PA14_67540 Methyltransf_25 domain-containing protein, Pseudomonas aeruginosa

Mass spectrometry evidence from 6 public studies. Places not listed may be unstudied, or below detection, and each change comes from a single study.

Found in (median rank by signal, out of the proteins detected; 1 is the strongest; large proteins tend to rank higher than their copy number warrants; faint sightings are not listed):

• cultured cells [rank 770 of 2600 (6 studies, 320 to 1300)]

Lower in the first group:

• Pseudomonas aeruginosa UCBPP-PA14 cells in MOPS minimal medium | 24 h carbon starvation (after nitrogen starvation) vs 48 h nitrogen starvation | 1.6× (n=4)
• Pseudomonas aeruginosa UCBPP-PA14 cells in MOPS minimal medium | nutrient-replete growth vs 48 h nitrogen starvation | 4.2× (n=4)